Type VII secretion system accessory factor EsaA (esaA), Staphylococcus aureus

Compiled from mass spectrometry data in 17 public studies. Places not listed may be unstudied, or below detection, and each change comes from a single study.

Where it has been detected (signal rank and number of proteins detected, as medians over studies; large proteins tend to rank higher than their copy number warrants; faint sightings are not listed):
- cultured cells | #570 of 1500 (14 studies, middle half 540 to 700)

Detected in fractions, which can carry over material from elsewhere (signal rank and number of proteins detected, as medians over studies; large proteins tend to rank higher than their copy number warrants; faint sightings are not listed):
- cultured cells, culture medium | #58 of 590 (3 studies, 51 to 100)
- cultured cells, cell surface | #100 of 750 (1 study)

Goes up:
- sorafenib (1.5 µM) vs DMSO, in culture supernatant of Staphylococcus aureus NCTC 8325 cells: 2.3× (n=4)
- cefazolin (16 µg/mL) vs untreated, in Staphylococcus aureus USA300 JE2 cultures in BHI broth: 1.5× (n=3)
- growth in milk vs growth on BHI, in Staphylococcus aureus JE2 (MRSA) cultures grown on agar: 5.5× (n=5)
- growth in milk vs growth on bovine serum, in Staphylococcus aureus JE2 (MRSA) cultures grown on agar: 27× (n=5)
- TiO2 nanotube surface vs plain 3D-printed titanium surface, in Staphylococcus aureus NCTC 8325 bacteria adhered to 3D-printed Ti-6Al-4V ELI surfaces for 8 h: 3.2× (n=3)

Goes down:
- sorafenib-resistant isolate (3rd) vs wild type, in Staphylococcus aureus NCTC 8325 cells grown in B medium: 2.2× (n=4)
- crizotinib (0.5x MIC, 1 h) vs untreated, in S. aureus Newman cultured in TSB: 1.9× (n=3)
- crizotinib (0.5x MIC, 2 h) vs untreated, in S. aureus Newman cultured in TSB: 2× (n=3)
- monensin-resistant mutant 3 vs susceptible parent strain, in Staphylococcus aureus USA300 JE2 strains grown in Mueller-Hinton broth: 1.5× (n=2)
- 3.13 µM I16 vs DMSO, exponential phase, in Staphylococcus aureus NCTC 8325 cultures in exponential growth phase: 2.5× (n=3)
- 3.13 µM I16 vs DMSO, stationary phase, in Staphylococcus aureus NCTC 8325 cultures in stationary growth phase: 2.1× (n=3)
- 6 µM L15 (5 h) vs DMSO, in Staphylococcus aureus USA300 Lac (JE2) cells: 1.6× (n=4)
- growth on bovine serum vs growth on BHI, in Staphylococcus aureus JE2 (MRSA) cultures grown on agar: 3.9× (n=5)

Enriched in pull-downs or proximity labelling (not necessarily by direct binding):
- 3 µM L15 probe vs DMSO, in Staphylococcus aureus USA300 Lac (JE2) cells, UV-irradiated, biotin-clicked and streptavidin-enriched: 5.2× (n=4)
- 6 µM L15 probe vs DMSO, in Staphylococcus aureus USA300 Lac (JE2) cells, UV-irradiated, biotin-clicked and streptavidin-enriched: 8.7× (n=4)